thioredoxin-dependent peroxiredoxin (TPx), Aedes aegypti

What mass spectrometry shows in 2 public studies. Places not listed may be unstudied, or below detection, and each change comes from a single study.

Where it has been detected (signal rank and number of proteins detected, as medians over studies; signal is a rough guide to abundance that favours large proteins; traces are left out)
  Aag-2 cells (Aedes aegypti with Chikungunya virus) [rank 5 of 1300 (1 study)]
  Aag-2 cells [rank 8 of 1400 (1 study)]
  embryo (Aedes aegypti with Wolbachia pipientis) [rank 28 of 1000 (1 study)]
  testis (Aedes aegypti with Wolbachia pipientis) [rank 240 of 2400 (1 study)]

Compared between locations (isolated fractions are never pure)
  early embryo vs testis — Aedes aegypti — 3.3× higher (n=3)